== DYNC2I1 – Cytoplasmic dynein 2 intermediate chain 1, Homo sapiens [Q8WVS4] ==

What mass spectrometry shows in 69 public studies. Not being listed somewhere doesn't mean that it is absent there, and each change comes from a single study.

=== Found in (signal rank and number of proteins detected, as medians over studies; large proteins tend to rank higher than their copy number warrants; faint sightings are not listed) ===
• SW1463 cells	no. 2600 of 8600 (1 study)
• MIA PaCa-2 cells	no. 3100 of 8600 (1 study)
• nasal epithelium ALI culture	no. 2300 of 4300 (1 study)
• testis	no. 2700 of 5700 (1 study)
• nasal epithelium ALI culture (Homo sapiens with Severe acute respiratory syndrome coronavirus 2)	no. 2400 of 4300 (1 study)
• HEK293 Flp-In cells	no. 3400 of 8400 (1 study)
• RC-K8 cells	no. 3700 of 7800 (1 study)
• HEK293T cells (Homo sapiens with Severe acute respiratory syndrome coronavirus 2)	no. 3400 of 5200 (1 study)
• MDA-MB-468 cells	no. 5300 of 11000 (1 study)
• MAST109 cells	no. 4800 of 8700 (1 study)
• blastocyst	no. 3900 of 5800 (1 study)
• Mast97 cells	no. 4900 of 8700 (1 study)
• A673 cells	no. 4200 of 6300 (1 study)
• cancer cell lines	no. 4500 of 7300 (1 study)
• MCF7 and T47D cells	no. 4600 of 7400 (1 study)
• induced pluripotent stem cells	no. 5000 of 8800 (2 studies, 3900 to 6100)
• germinal vesicle oocytes	no. 4200 of 6000 (1 study)
• Flp-In T-REx 293 cells	no. 4900 of 8300 (1 study)
• MDA-MB-231 cells	no. 4800 of 7900 (2 studies, 4300 to 5300)
• HEK293T cells	no. 4800 of 7700 (8 studies, middle half 4300 to 5100)
• jejunal enterocytes	no. 4300 of 6200 (1 study)
• KCNR cells	no. 5200 of 8700 (1 study)
• D283 Med cells	no. 5400 of 9600 (1 study)
• SH-SY5Y cells	no. 5200 of 8700 (3 studies, 4600 to 5900)
• COR-L24 cells	no. 5300 of 8500 (1 study)
• HEK293 cells	no. 5300 of 8100 (7 studies, 3200 to 5600)
• WM239A cells	no. 5000 of 7200 (1 study)
• T-ALL cells	no. 5200 of 7500 (1 study)
• MEL202 R625G-DEG cells	no. 5500 of 7900 (1 study)
• ARPE-19 cells	no. 5600 of 8300 (1 study)
• prostate cancer cells	no. 6500 of 9600 (1 study)
• iPSC-derived cardiomyocytes	no. 7300 of 11000 (1 study)

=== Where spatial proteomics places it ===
• nucleus (UniProt gives cell projection and cilium)	HEK293 cells
• ribosome and other large protein complexes	A549 cells
• ribosome and protein complexes	A549 cells

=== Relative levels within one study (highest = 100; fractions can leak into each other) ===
• HCC1569 cells 100, SK-BR-3 cells 73, BT-549 cells 66, MCF7 cells 63, down to HCC1187 cells 55
• SEM cells 100, MHH-CALL-2 cells 92, P12-ICHIKAWA cells 82, MOLT-4 cells 81, down to CCRF-SB cells 43

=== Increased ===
• embryoid bodies differentiated from human hi12 iPSCs vs human hi12 induced pluripotent stem cells; embryoid bodies vs iPSCs: 1.9x (n=3)
• NP-40-insoluble fraction of human IMR90 lung fibroblasts; replicative senescent vs proliferative, both ATP-supplemented: 1.5x (n=4)
• human K029A melanoma cells; chronic BRAF-inhibitor resistant vs parental, both DMSO-treated: 1.7x (n=3)
• human naive pluripotent stem cells differentiated in 2D culture toward trophectoderm; 2% DMSO vs N2B27 medium without DMSO: 1.6x

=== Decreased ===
• human A549 lung adenocarcinoma cells; bleomycin (60 ug/mL, 72 h) vs DMSO control: 1.5x (n=5)
• laser-microdissected epithelial cells from human fallopian tube lesions and high-grade serous carcinoma; STIL vs FOXJ1-negative epithelium: 2.3x (n=8)
• human HEK293 wild-type cells; hypoxia (1% O2, 1 week) vs normoxia (21% O2): 1.9x (n=3)
• human HEK293T cells; chronic heat stress 39 °C for 1 day vs 37 °C, wild type: 1.7x (n=3)
• human HEK293T cells; chronic heat stress 39 °C for 4 days vs 37 °C, wild type: 2.4x (n=3)
• human HEK293T cells; chronic heat stress 39 °C for 1 day vs 37 °C, Hsp90α knockout: 1.6x (n=3)
• human HEK293T cells; chronic heat stress 39 °C for 4 days vs 37 °C, Hsp90α knockout: 3.9x (n=3)
• human HEK293T cells; chronic heat stress 39 °C for 4 days vs 37 °C, Hsp90β knockout: 2.2x (n=3)
• human HEK293T cells; MG132 vs DMSO in complete medium: 2x (n=4)
• human HEK293T cells; MG132 vs DMSO in cysteine-free medium: 1.7x (n=4)
• human HEK293T cells; MARCHF6 knockout vs non-targeting control: 1.3x (n=3)
• proliferative early-passage human IMR90 lung fibroblasts; DMAG-17 (3 days) vs untreated: 3.1x (n=3)
• H9 human embryonic stem cells differentiating into induced neurons by NGN2 induction; day 1 vs day 0 of neuronal differentiation: 1.5x (n=2)
• H9 human embryonic stem cells differentiating into induced neurons by NGN2 induction; day 2 vs day 0 of neuronal differentiation: 1.8x (n=2)
• H9 human embryonic stem cells differentiating into induced neurons by NGN2 induction; day 8 vs day 0 of neuronal differentiation: 1.9x (n=2)
• H9 human embryonic stem cells differentiating into induced neurons by NGN2 induction; day 10 vs day 0 of neuronal differentiation: 2.7x (n=2)
• human Ff-I01 iPSCs differentiated into hepatocyte-like cells in 2D culture; day 7 of differentiation vs day 0 iPSCs: 1.6x (n=3)
• human Ff-I01 iPSCs differentiated into hepatocyte-like cells in 2D culture; day 21 of differentiation vs day 0 iPSCs: 2.5x (n=3)
• human MCF7 breast cancer cells; long-term estrogen-deprived (LTED) cells in their own estrogen-free medium vs parental cells in normal medium: 1.8x (n=3)
• human PANC-1 pancreatic cancer cells; PRLX-93936 (500 nM, 10 h) vs DMSO: 1.5x (n=3)
• human PSN1 pancreatic cancer cells; JNJ-64619178 plus indisulam (96 h) vs DMSO: 1.6x (n=8)
• human RPE1 cells arrested in G1 with palbociclib; palbociclib 6 days vs 2 days: 2x (n=3)
• human RPE1 cells arrested in G1 with palbociclib; palbociclib alone (enlarged) vs palbociclib plus Torin1 for 6 days: 3.2x (n=3)
• human RPE1 cells arrested in G1 with palbociclib; enlarged cells vs contact-inhibited cells, both in palbociclib for 6 days: 2.6x (n=3)

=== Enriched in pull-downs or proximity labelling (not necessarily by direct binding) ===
• anti-FLAG pull-downs from human HEK293T cells; FLAG-SCRIB pull-down vs control pull-down: quantified only in SCRIB bait (n=9)
• streptavidin pull-downs from human HEK293T cells transiently expressing BirA* fusion proteins; BirA*-PHF21A pull-down vs BirA*-NLS: quantified only in PHF21A bait (n=3)
• GFP-trap pull-downs from human RPE1 WDR34-knockout cells stably expressing GFP-tagged proteins, after DSP cross-linking; GFP-WDR34 wild type pull-down vs GFP alone: 17x (n=3)
• GFP-Trap pull-downs from human RPE1 WDR34 knockout cells stably expressing GFP-tagged proteins; GFP-WDR34 wild type pull-down vs GFP alone: 8.2x (n=2)

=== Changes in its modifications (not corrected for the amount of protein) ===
• S176 phosphorylation (Q8WVS4): human pluripotent stem cells differentiating into cerebral organoids; 8 days vs 0 min of differentiation: 1.4x higher (n=4)
• S249 phosphorylation (Q8WVS4): human BL-2 Burkitt lymphoma cells; 30 min anti-IgM stimulation vs unstimulated, both with DMSO solvent: 1.9x lower (n=2)
• S249 phosphorylation (Q8WVS4): human OVCAR-8 ovarian cancer cells; brigatinib (2.5 µM, 24 h) vs untreated: 2.8x lower (n=3)
• S292 phosphorylation (Q8WVS4): human HaCaT cells; 10% serum (10 min) vs untreated: 14x lower (n=4)
• S457 phosphorylation (Q8WVS4): human PANC-1 pancreatic carcinoma cells; vvDD-IL2 vaccinia virus infection vs mock: 1.5x lower (n=4)
• S457 phosphorylation (Q8WVS4): human pluripotent stem cells differentiating into cerebral organoids; 4 days vs 0 min of differentiation: 1.5x higher (n=4)
• S457 phosphorylation (Q8WVS4): human pluripotent stem cells differentiating into cerebral organoids; 8 days vs 0 min of differentiation: 1.7x higher (n=4)
• S79 phosphorylation (Q8WVS4): human BL-2 Burkitt lymphoma cells; 30 min anti-IgM stimulation vs unstimulated, both with DMSO solvent: 2.4x lower (n=2)
• T75 phosphorylation (Q8WVS4): human D425 medulloblastoma cells; Prostetin (250 nM, 1 h) vs DMSO, both stimulated with bFGF: 2.1x higher (n=3)